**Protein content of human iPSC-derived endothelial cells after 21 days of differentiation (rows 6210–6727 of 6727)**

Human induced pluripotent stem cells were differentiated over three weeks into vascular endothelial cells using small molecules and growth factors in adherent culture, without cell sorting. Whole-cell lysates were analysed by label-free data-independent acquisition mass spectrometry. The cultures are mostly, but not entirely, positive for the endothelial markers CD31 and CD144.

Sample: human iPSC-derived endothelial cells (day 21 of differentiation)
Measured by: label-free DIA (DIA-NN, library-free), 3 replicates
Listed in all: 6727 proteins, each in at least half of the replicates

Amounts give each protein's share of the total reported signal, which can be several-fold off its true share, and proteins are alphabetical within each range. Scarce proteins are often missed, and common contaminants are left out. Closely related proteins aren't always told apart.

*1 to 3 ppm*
gene name	protein name
ABCG1	ATP-binding cassette sub-family G member 1
ABHD4	(Lyso)-N-acylphosphatidylethanolamine lipase
ACTR5	Actin-related protein 5
ADCY4	Adenylate cyclase type 4
ADCY6	Adenylate cyclase type 6
ADPRM	Manganese-dependent ADP-ribose/CDP-alcohol diphosphatase
AEN	Apoptosis-enhancing nuclease
AGAP1	Arf-GAP with GTPase, ANK repeat and PH domain-containing protein 1
AK6	Adenylate kinase isoenzyme 6
AKR1C3	Aldo-keto reductase family 1 member C3
ALKBH8	tRNA (carboxymethyluridine(34)-5-O)-methyltransferase ALKBH8
AMZ2	Archaemetzincin-2
ANKIB1	Ankyrin repeat and IBR domain-containing protein 1
ANKRD11	Ankyrin repeat domain-containing protein 11
ANKRD26	Ankyrin repeat domain-containing protein 26
ANO8	Anoctamin-8
AP1AR	AP-1 complex-associated regulatory protein
ARG2	Arginase-2, mitochondrial
ARHGAP28	Rho GTPase-activating protein 28
ARHGAP42	Rho GTPase-activating protein 42
ARHGEF10L	Rho guanine nucleotide exchange factor 10-like protein
ARHGEF3	Rho guanine nucleotide exchange factor 3
ARK2N	Protein ARK2N
ARL5B/ARL5A	ADP-ribosylation factor-like protein 5B
ARL6IP1	ADP-ribosylation factor-like protein 6-interacting protein 1
ARMCX4	Armadillo repeat-containing X-linked protein 4
ARRDC1	Arrestin domain-containing protein 1
ART4	Ecto-ADP-ribosyltransferase 4
ARV1	Protein ARV1
ASAP3	Arf-GAP with SH3 domain, ANK repeat and PH domain-containing protein 3
ASB1	Ankyrin repeat and SOCS box protein 1
ASF1B	Histone chaperone ASF1B
ASS1	Argininosuccinate synthase
ATAD2	ATPase family AAA domain-containing protein 2
ATF1	Cyclic AMP-dependent transcription factor ATF-1
ATP2B2	Plasma membrane calcium-transporting ATPase 2
ATP5PF	ATP synthase peripheral stalk subunit F6, mitochondrial
ATXN1	Ataxin-1
BAD	Bcl2-associated agonist of cell death
BAG4	BAG family molecular chaperone regulator 4
BAP1	Ubiquitin carboxyl-terminal hydrolase BAP1
BAZ2B	Bromodomain adjacent to zinc finger domain protein 2B
BBS9	Protein PTHB1
BCOR	BCL-6 corepressor
BLTP1	Bridge-like lipid transfer protein family member 1
BLTP3B	Bridge-like lipid transfer protein family member 3B
BPIFB1	BPI fold-containing family B member 1
BRWD3	Bromodomain and WD repeat-containing protein 3
BTBD2	BTB/POZ domain-containing protein 2
C16orf87	UPF0547 protein C16orf87
C1QTNF3	Complement C1q tumor necrosis factor-related protein 3
C6orf120	UPF0669 protein C6orf120
C9orf72	Guanine nucleotide exchange factor C9orf72
CABLES1	CDK5 and ABL1 enzyme substrate 1
CARD6	Caspase recruitment domain-containing protein 6
CBX2	Chromobox protein homolog 2
CCDC117	Coiled-coil domain-containing protein 117
CCDC71L	Coiled-coil domain-containing protein 71L
CCDC82	Coiled-coil domain-containing protein 82
CCM2L	Cerebral cavernous malformations 2 protein-like
CDCA7L	Cell division cycle-associated 7-like protein
CDKL5/PRKD3/PRKD1/…	Cyclin-dependent kinase-like 5
CENPC	Centromere protein C
CERK	Ceramide kinase
CERS4	Ceramide synthase 4
CFAP36	Cilia- and flagella-associated protein 36
CHAC2	Glutathione-specific gamma-glutamylcyclotransferase 2
CHAF1A	Chromatin assembly factor 1 subunit A
CHD6	Chromodomain-helicase-DNA-binding protein 6
CHFR	E3 ubiquitin-protein ligase CHFR
CHMP1B	Charged multivesicular body protein 1b
CHST12	Carbohydrate sulfotransferase 12
CIZ1	Cip1-interacting zinc finger protein
CKAP2	Cytoskeleton-associated protein 2
CLGN	Calmegin
CLMN	Calmin
CNOT4	CCR4-NOT transcription complex subunit 4
COLEC12	Collectin-12
COMMD6	COMM domain-containing protein 6
COQ10B	Coenzyme Q-binding protein COQ10 homolog B, mitochondrial
CPEB2	Cytoplasmic polyadenylation element-binding protein 2
CREM	cAMP-responsive element modulator
CRY2	Cryptochrome-2
CRYGB/CRYGA	Gamma-crystallin B
CTDSPL2	CTD small phosphatase-like protein 2
CTSO	Cathepsin O
CXXC1	CXXC-type zinc finger protein 1
CYB5R4	Cytochrome b5 reductase 4
CYP7B1	Cytochrome P450 7B1
DALRD3	DALR anticodon-binding domain-containing protein 3
DCAF16	DDB1- and CUL4-associated factor 16
DCTN3	Dynactin subunit 3
DDX60L	Probable ATP-dependent RNA helicase DDX60-like
DENND4B	DENN domain-containing protein 4B
DGKQ	Diacylglycerol kinase theta
DIABLO	Diablo IAP-binding mitochondrial protein
DNAJB5	DnaJ homolog subfamily B member 5
DNAJB9	DnaJ homolog subfamily B member 9
DNAJC5	DnaJ homolog subfamily C member 5
DPY30	Protein dpy-30 homolog
DROSHA	Ribonuclease 3
DSE	Dermatan-sulfate epimerase
DSTYK	Dual serine/threonine and tyrosine protein kinase
DTNA	Dystrobrevin alpha
DTWD1	tRNA-uridine aminocarboxypropyltransferase 1
DUSP22	Dual specificity protein phosphatase 22
DUSP6	Dual specificity protein phosphatase 6
DVL3	Segment polarity protein dishevelled homolog DVL-3
DXO	Decapping and exoribonuclease protein
DYNLL2	Dynein light chain 2, cytoplasmic
E2F4	Transcription factor E2F4
EAPP	E2F-associated phosphoprotein
EDRF1	Erythroid differentiation-related factor 1
EFR3B	Protein EFR3 homolog B
ELP4	Elongator complex protein 4
ERCC1	DNA excision repair protein ERCC-1
ERF	ETS domain-containing transcription factor ERF
ESRRA	Steroid hormone receptor ERR1
ESS2	Splicing factor ESS-2 homolog
FAM133B	Protein FAM133B
FAM76B/FAM76A	Protein FAM76B
FARP2	FERM, ARHGEF and pleckstrin domain-containing protein 2
FASTK	Fas-activated serine/threonine kinase
FBP1	Fructose-1,6-bisphosphatase 1
FBXL15	F-box/LRR-repeat protein 15
FCHSD2	F-BAR and double SH3 domains protein 2
FKTN	Ribitol-5-phosphate transferase FKTN
FLCN	Folliculin
FLYWCH2	FLYWCH family member 2
FOXJ2	Forkhead box protein J2
GALNT14	Polypeptide N-acetylgalactosaminyltransferase 14
GBP4	Guanylate-binding protein 4
GEMIN6	Gem-associated protein 6
GGPS1	Geranylgeranyl pyrophosphate synthase
GLI2	Zinc finger protein GLI2
GLRX5	Glutaredoxin-related protein 5, mitochondrial
GM2A	Ganglioside GM2 activator
GMEB2	Glucocorticoid modulatory element-binding protein 2
GNAO1	Guanine nucleotide-binding protein G(o) subunit alpha
GORAB	RAB6-interacting golgin
GPC4	Glypican-4
GRK6	G protein-coupled receptor kinase 6
GTDC1	tRNA-queuosine alpha-mannosyltransferase
GTF2A1	Transcription initiation factor IIA subunit 1
HACE1	E3 ubiquitin-protein ligase HACE1
HAUS5	HAUS augmin-like complex subunit 5
HCK	Tyrosine-protein kinase HCK
HECA	Headcase protein homolog
HIKESHI	Protein Hikeshi
HMGN1	Non-histone chromosomal protein HMG-14
HOMEZ	Homeobox and leucine zipper protein Homez
HPSE	Heparanase
HSPA12B	Heat shock 70 kDa protein 12B
HUS1	Checkpoint protein HUS1
ICA1	Islet cell autoantigen 1
IFT172	Intraflagellar transport protein 172 homolog
IFT56	Intraflagellar transport protein 56
IFT57	Intraflagellar transport protein 57 homolog
IKBKG	NF-kappa-B essential modulator
IL16	Pro-interleukin-16
INCENP	Inner centromere protein
ING3	Inhibitor of growth protein 3
INPP5B	Type II inositol 1,4,5-trisphosphate 5-phosphatase
INSR	Insulin receptor
IP6K1	Inositol hexakisphosphate kinase 1
IQCB1	IQ calmodulin-binding motif-containing protein 1
IRS1	Insulin receptor substrate 1
JADE1	Protein Jade-1
JAK3	Tyrosine-protein kinase JAK3
JMJD1C	Probable JmjC domain-containing histone demethylation protein 2C
KANSL1	KAT8 regulatory NSL complex subunit 1
KAT5	Histone acetyltransferase KAT5
KAT6A	Histone acetyltransferase KAT6A
KCNG1	Voltage-gated potassium channel regulatory subunit KCNG1
KIAA1191	Putative monooxygenase p33MONOX
KIF14	Kinesin-like protein KIF14
KLHL11	Kelch-like protein 11
LAGE3	EKC/KEOPS complex subunit LAGE3
LAMB4/LAMB2	Laminin subunit beta-4
LAPTM4A	Lysosomal-associated transmembrane protein 4A
LCMT2	tRNA wybutosine-synthesizing protein 4
LCOR	Ligand-dependent corepressor
LCORL	Ligand-dependent nuclear receptor corepressor-like protein
LENG1	Leukocyte receptor cluster member 1
LIN9	Protein lin-9 homolog
LPIN2	Phosphatidate phosphatase LPIN2
LPIN3	Phosphatidate phosphatase LPIN3
LRRC1	Leucine-rich repeat-containing protein 1
LRRC42	Leucine-rich repeat-containing protein 42
LTBP4	Latent-transforming growth factor beta-binding protein 4
MADD	MAP kinase-activating death domain protein
MAFG/MAFF	Transcription factor MafG
MAL2	Protein MAL2
MALT1	Mucosa-associated lymphoid tissue lymphoma translocation protein 1
MAP3K3	Mitogen-activated protein kinase kinase kinase 3
MAP3K6	Mitogen-activated protein kinase kinase kinase 6
MAPK6	Mitogen-activated protein kinase 6
MAPKAPK3	MAP kinase-activated protein kinase 3
MARK4	MAP/microtubule affinity-regulating kinase 4
MBIP	MAP3K12-binding inhibitory protein 1
MBTD1	MBT domain-containing protein 1
MBTPS1	Membrane-bound transcription factor site-1 protease
MCEE	Methylmalonyl-CoA epimerase, mitochondrial
MEAF6	Chromatin modification-related protein MEAF6
MED8	Mediator of RNA polymerase II transcription subunit 8
MEGF8	Multiple epidermal growth factor-like domains protein 8
METTL25	Probable methyltransferase-like protein 25
METTL2B	tRNA N(3)-cytidine methyltransferase METTL2B
MIB1	E3 ubiquitin-protein ligase MIB1
MLX	Max-like protein X
MRM2	rRNA methyltransferase 2, mitochondrial
MT-ND3	NADH-ubiquinone oxidoreductase chain 3
MTF2	Metal-response element-binding transcription factor 2
MTSS1	Protein MTSS 1
MTSS2	Protein MTSS 2
MTUS1	Microtubule-associated tumor suppressor 1
NAA80	N-alpha-acetyltransferase 80
NAGPA	N-acetylglucosamine-1-phosphodiester alpha-N-acetylglucosaminidase
NARF	Nuclear prelamin A recognition factor
NCAPD3	Condensin-2 complex subunit D3
NDOR1	NADPH-dependent diflavin oxidoreductase 1
NDRG2	Protein NDRG2
NDST2	Bifunctional heparan sulfate N-deacetylase/N-sulfotransferase 2
NEIL2	Endonuclease 8-like 2
NEK1	Serine/threonine-protein kinase Nek1
NGRN	Neugrin
NIPA2	Magnesium transporter NIPA2
NPR1	Atrial natriuretic peptide receptor 1
NPRL2	GATOR1 complex protein NPRL2
NR3C1	Glucocorticoid receptor
NSD2	Histone-lysine N-methyltransferase NSD2
NSMCE2	E3 SUMO-protein ligase NSE2
NUDT18	8-oxo-dGDP phosphatase NUDT18
NYNRIN	Protein NYNRIN
OSMR	Oncostatin-M-specific receptor subunit beta
PABPC3	Polyadenylate-binding protein 3
PBX1	Pre-B-cell leukemia transcription factor 1
PBX2	Pre-B-cell leukemia transcription factor 2
PCDH10	Protocadherin-10
PCDH12	Protocadherin-12
PCDHGB4	Protocadherin gamma-B4
PCDHGB6/PCDHGA10	Protocadherin gamma-B6
PDE4DIP	Myomegalin
PDE5A	cGMP-specific 3',5'-cyclic phosphodiesterase
PDZD11	PDZ domain-containing protein 11
PERP	p53 apoptosis effector related to PMP-22
PEX7	Peroxisomal targeting signal 2 receptor
PFDN4	Prefoldin subunit 4
PFKFB3	6-phosphofructo-2-kinase/fructose-2,6-bisphosphatase 3
PGAP4	GPI-N-acetylgalactosamine transferase PGAP4
PHACTR4	Phosphatase and actin regulator 4
PHF12	PHD finger protein 12
PHLDA3	Pleckstrin homology-like domain family A member 3
PHYH	Phytanoyl-CoA dioxygenase, peroxisomal
PID1	PTB-containing, cubilin and LRP1-interacting protein
PIGL	N-acetylglucosaminyl-phosphatidylinositol de-N-acetylase
PIK3CB	Phosphatidylinositol 4,5-bisphosphate 3-kinase catalytic subunit beta isoform
PKP4	Plakophilin-4
PLCG2	1-phosphatidylinositol 4,5-bisphosphate phosphodiesterase gamma-2
PLP2	Proteolipid protein 2
POC5	Centrosomal protein POC5
POLR3H	DNA-directed RNA polymerase III subunit RPC8
POLR3K	DNA-directed RNA polymerase III subunit RPC10
POU2F1	POU domain, class 2, transcription factor 1
PPCDC	Phosphopantothenoylcysteine decarboxylase
PPM1L	Protein phosphatase 1L
PPP1R3D	Protein phosphatase 1 regulatory subunit 3D
PPP2R3B	Serine/threonine-protein phosphatase 2A regulatory subunit B'' subunit beta
PPP2R3C	Serine/threonine-protein phosphatase 2A regulatory subunit B'' subunit gamma
PPP3R1	Calcineurin subunit B type 1
PRDM10	PR domain zinc finger protein 10
PRELID1	PRELI domain-containing protein 1, mitochondrial
PRMT7	Protein arginine N-methyltransferase 7
PSEN1	Presenilin-1
PTPRS	Receptor-type tyrosine-protein phosphatase S
PTRHD1	Putative peptidyl-tRNA hydrolase PTRHD1
PTS	6-pyruvoyl tetrahydrobiopterin synthase
PYCARD	Apoptosis-associated speck-like protein containing a CARD
PYROXD2	Pyridine nucleotide-disulfide oxidoreductase domain-containing protein 2
RALGPS2	Ras-specific guanine nucleotide-releasing factor RalGPS2
RAPGEF5	Rap guanine nucleotide exchange factor 5
RASA2	Ras GTPase-activating protein 2
RASA4	Ras GTPase-activating protein 4
RASSF2	Ras association domain-containing protein 2
RASSF8	Ras association domain-containing protein 8
RAVER2	Ribonucleoprotein PTB-binding 2
RBAK	RB-associated KRAB zinc finger protein
RBCK1	RanBP-type and C3HC4-type zinc finger-containing protein 1
RFX3	Transcription factor RFX3
RNASEH2A	Ribonuclease H2 subunit A
RNASEL	2-5A-dependent ribonuclease
RNF121	E3 ubiquitin ligase RNF121
RNF149	E3 ubiquitin-protein ligase RNF149
RNF166	E3 ubiquitin-protein ligase RNF166
RNPC3	RNA-binding region-containing protein 3
RP9	Retinitis pigmentosa 9 protein
RTTN	Rotatin
RXRB	Retinoic acid receptor RXR-beta
RYBP	RING1 and YY1-binding protein
SAP130	Histone deacetylase complex subunit SAP130
SAT2	Thialysine N-epsilon-acetyltransferase
SCAI	Protein SCAI
SEC61A2	Protein transport protein Sec61 subunit alpha isoform 2
SECISBP2	Selenocysteine insertion sequence-binding protein 2
SELENOM	Selenoprotein M
SENP5	Sentrin-specific protease 5
SERGEF	Secretion-regulating guanine nucleotide exchange factor
SERPINA12	Serpin A12
SESN1	Sestrin-1
SESTD1	SEC14 domain and spectrin repeat-containing protein 1
SFN	14-3-3 protein sigma
SFXN4	Sideroflexin-4
SHROOM3	Protein Shroom3
SLC11A2	Natural resistance-associated macrophage protein 2
SLC25A21	Mitochondrial 2-oxodicarboxylate carrier
SLC27A6	Long-chain fatty acid transport protein 6
SLC30A5	Proton-coupled zinc antiporter SLC30A5
SLC35F6	Solute carrier family 35 member F6
SLC36A1	Proton-coupled amino acid transporter 1
SLC38A1	Sodium-coupled neutral amino acid symporter 1
SLC44A3	Choline transporter-like protein 3
SLC7A6OS	Probable RNA polymerase II nuclear localization protein SLC7A6OS
SLC9A6	Sodium/hydrogen exchanger 6
SMG7	Nonsense-mediated mRNA decay factor SMG7
SMPD2	Sphingomyelin phosphodiesterase 2
SPICE1	Spindle and centriole-associated protein 1
SPNS2	Sphingosine-1-phosphate transporter SPNS2
SREBF2	Sterol regulatory element-binding protein 2
SSBP3	Single-stranded DNA-binding protein 3
STARD10	START domain-containing protein 10
SUCO	SUN domain-containing ossification factor
SULT1A3/SULT1A4	Sulfotransferase 1A3
SULT1C4	Sulfotransferase 1C4
SYT11	Synaptotagmin-11
TADA1	Transcriptional adapter 1
TAX1BP1	Tax1-binding protein 1
TBC1D1	TBC1 domain family member 1
TBC1D22B	TBC1 domain family member 22B
TBC1D25	TBC1 domain family member 25
TBRG1	Transforming growth factor beta regulator 1
TCF7L2	Transcription factor 7-like 2
TFDP1	Transcription factor Dp-1
TM7SF3	Transmembrane 7 superfamily member 3
TMEM101	Transmembrane protein 101
TMEM123	Porimin
TMEM126B	Complex I assembly factor TMEM126B, mitochondrial
TMEM127	Transmembrane protein 127
TMEM129	E3 ubiquitin-protein ligase TM129
TMEM131L	Transmembrane protein 131-like
TMEM14A	Transmembrane protein 14A
TMEM14B	Transmembrane protein 14B
TMEM164	Transmembrane protein 164
TMEM167B	Protein kish-B
TMEM39A	Transmembrane protein 39A
TMEM67	Meckelin
TNIP1	TNFAIP3-interacting protein 1
TOP3A	DNA topoisomerase 3-alpha
TOPBP1	DNA topoisomerase 2-binding protein 1
TOR3A	Torsin-3A
TRIM2	Tripartite motif-containing protein 2
TRMT10A	tRNA methyltransferase 10 homolog A
TRMT2B	tRNA (uracil-5-)-methyltransferase homolog B
TTC39B	Tetratricopeptide repeat protein 39B
TUBGCP6	Gamma-tubulin complex component 6
TVP23B	Golgi apparatus membrane protein TVP23 homolog B
UBE3D	E3 ubiquitin-protein ligase E3D
UBQLN4	Ubiquilin-4
ULK3	Serine/threonine-protein kinase ULK3
USP35	Ubiquitin carboxyl-terminal hydrolase 35
UTP11	Probable U3 small nucleolar RNA-associated protein 11
VPS54	Vacuolar protein sorting-associated protein 54
VPS72	Vacuolar protein sorting-associated protein 72 homolog
WDR45	WD repeat domain phosphoinositide-interacting protein 4
WDTC1	WD and tetratricopeptide repeats protein 1
XKR6	XK-related protein 6
XKR8	XK-related protein 8
YIPF6	Protein YIPF6
ZBED6	Zinc finger BED domain-containing protein 6
ZBTB10	Zinc finger and BTB domain-containing protein 10
ZBTB33	Transcriptional regulator Kaiso
ZBTB43	Zinc finger and BTB domain-containing protein 43
ZDHHC24	Probable palmitoyltransferase ZDHHC24
ZEB1	Zinc finger E-box-binding homeobox 1
ZER1	Protein zer-1 homolog
ZFP91	E3 ubiquitin-protein ligase ZFP91
ZFYVE19	Abscission/NoCut checkpoint regulator
ZHX1	Zinc fingers and homeoboxes protein 1
ZMAT5	Zinc finger matrin-type protein 5
ZMIZ1	Zinc finger MIZ domain-containing protein 1
ZNF106	Zinc finger protein 106
ZNF195	Zinc finger protein 195
ZNF280D	Zinc finger protein 280D
ZNF316	Zinc finger protein 316
ZNF358	Zinc finger protein 358
ZNF428	Zinc finger protein 428
ZNF592	Zinc finger protein 592
ZNF644	Zinc finger protein 644
ZNF791	Zinc finger protein 791
ZNF827	Zinc finger protein 827
ZNF845	Zinc finger protein 845
ZNG1B/ZNG1A	Zinc-regulated GTPase metalloprotein activator 1B
ZNHIT6	Box C/D snoRNA protein 1

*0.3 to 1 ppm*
symbol	protein name
ABRAXAS1	BRCA1-A complex subunit Abraxas 1
APBA3	Amyloid-beta A4 precursor protein-binding family A member 3
ARHGAP39	Rho GTPase-activating protein 39
ARSJ	Arylsulfatase J
ATF2	Cyclic AMP-dependent transcription factor ATF-2
ATF6B	Cyclic AMP-dependent transcription factor ATF-6 beta
ATOH8	Transcription factor ATOH8
B9D1	B9 domain-containing protein 1
BLOC1S4	Biogenesis of lysosome-related organelles complex 1 subunit 4
C2CD3	C2 domain-containing protein 3
CAPN15	Calpain-15
CASTOR1	Cytosolic arginine sensor for mTORC1 subunit 1
CCDC43	Coiled-coil domain-containing protein 43
CCNC	Cyclin-C
CD68	Macrosialin
CMTM3	CKLF-like MARVEL transmembrane domain-containing protein 3
CNIH1	Protein cornichon homolog 1
COX16	Cytochrome c oxidase assembly protein COX16 homolog, mitochondrial
CTDSP1	Carboxy-terminal domain RNA polymerase II polypeptide A small phosphatase 1
E2F3	Transcription factor E2F3
ELOVL4	Very long chain fatty acid elongase 4
FANCI	Fanconi anemia group I protein
FBXW2	F-box/WD repeat-containing protein 2
FGGY	FGGY carbohydrate kinase domain-containing protein
FNIP1/FNIP2	Folliculin-interacting protein 1
GFER	FAD-linked sulfhydryl oxidase ALR
GPAT3/GPAT4	Glycerol-3-phosphate acyltransferase 3
GPN2	GPN-loop GTPase 2
HAUS8	HAUS augmin-like complex subunit 8
HGH1	Protein HGH1 homolog
HSPBAP1	HSPB1-associated protein 1
IFT80	Intraflagellar transport protein 80 homolog
IL27RA	Interleukin-27 receptor subunit alpha
IMMP2L	Mitochondrial inner membrane protease subunit 2
ING2	Inhibitor of growth protein 2
INO80B	INO80 complex subunit B
IQCJ-SCHIP1/SCHIP1	IQCJ-SCHIP1 readthrough transcript protein
ITFG2	KICSTOR complex protein ITFG2
KANK3	KN motif and ankyrin repeat domain-containing protein 3
KATNBL1	KATNB1-like protein 1
KAZN	Kazrin
KLHL26	Kelch-like protein 26
KLHL6	Kelch-like protein 6
KPTN	KICSTOR complex protein kaptin
LENG9	Leukocyte receptor cluster member 9
LNX2	Ligand of Numb protein X 2
MAPK8IP3	C-Jun-amino-terminal kinase-interacting protein 3
MASTL	Serine/threonine-protein kinase greatwall
MAZ	Myc-associated zinc finger protein
MCRS1	Microspherule protein 1
MED26	Mediator of RNA polymerase II transcription subunit 26
MID1	E3 ubiquitin-protein ligase Midline-1
MMP3	Stromelysin-1
MREG	Melanoregulin
MSRB3	Methionine-R-sulfoxide reductase B3
NAV2	Neuron navigator 2
NEURL4	Neuralized-like protein 4
NFATC4	Nuclear factor of activated T-cells, cytoplasmic 4
NFKBIL1	NF-kappa-B inhibitor-like protein 1
NOL12	Nucleolar protein 12
NUCKS1	Nuclear ubiquitous casein and cyclin-dependent kinase substrate 1
NUDT10/NUDT11	Diphosphoinositol polyphosphate phosphohydrolase 3-alpha
PAN2	PAN2-PAN3 deadenylation complex catalytic subunit PAN2
PHACTR2	Phosphatase and actin regulator 2
PHETA1	Sesquipedalian-1
PHF21A	PHD finger protein 21A
PINX1	PIN2/TERF1-interacting telomerase inhibitor 1
PLEK2	Pleckstrin-2
POLR2L	DNA-directed RNA polymerases I, II, and III subunit RPABC5
PTER	N-acetyltaurine hydrolase
RAB30	Ras-related protein Rab-30
RC3H1	Roquin-1
RCBTB1	RCC1 and BTB domain-containing protein 1
RNF138	E3 ubiquitin-protein ligase RNF138
RSRC2	Arginine/serine-rich coiled-coil protein 2
SENP1	Sentrin-specific protease 1
SERAC1	Protein SERAC1
SESN3	Sestrin-3
SETD9	SET domain-containing protein 9
SLC19A2	Thiamine transporter 1
SLC25A38	Mitochondrial glycine transporter
SLC25A42	Mitochondrial coenzyme A transporter SLC25A42
SLC2A8	Solute carrier family 2, facilitated glucose transporter member 8
SLC39A3	Zinc transporter ZIP3
SLC43A2	Large neutral amino acids transporter small subunit 4
SMIM1	Small integral membrane protein 1
SMIM20	Small integral membrane protein 20
SRXN1	Sulfiredoxin-1
STK35	Serine/threonine-protein kinase 35
SULT1A2	Sulfotransferase 1A2
TBC1D31	TBC1 domain family member 31
TCEA2	Transcription elongation factor A protein 2
TEAD4	Transcriptional enhancer factor TEF-3
TFPT	TCF3 fusion partner
THAP1	THAP domain-containing protein 1
TMEM39B	Transmembrane protein 39B
TMEM94	Transmembrane protein 94
TMEM98	Transmembrane protein 98
TNFRSF21	Tumor necrosis factor receptor superfamily member 21
TP53I11	Tumor protein p53-inducible protein 11
TTC33	Tetratricopeptide repeat protein 33
WWP1	NEDD4-like E3 ubiquitin-protein ligase WWP1
ZC3H18	Zinc finger CCCH domain-containing protein 18
ZC3H8	Zinc finger CCCH domain-containing protein 8
ZNF189	Zinc finger protein 189
ZNF217	Zinc finger protein 217
ZNF444	Zinc finger protein 444
ZNF460	Zinc finger protein 460
ZNF689	Zinc finger protein 689
ZNF775	Zinc finger protein 775

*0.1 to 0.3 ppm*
symbol	description
ADCY7	Adenylate cyclase type 7
GDPGP1	GDP-D-glucose phosphorylase 1
OGFOD2	2-oxoglutarate and iron-dependent oxygenase domain-containing protein 2
SUPT7L	STAGA complex 65 subunit gamma
TEPSIN	AP-4 complex accessory subunit Tepsin
WFDC2	WAP four-disulfide core domain protein 2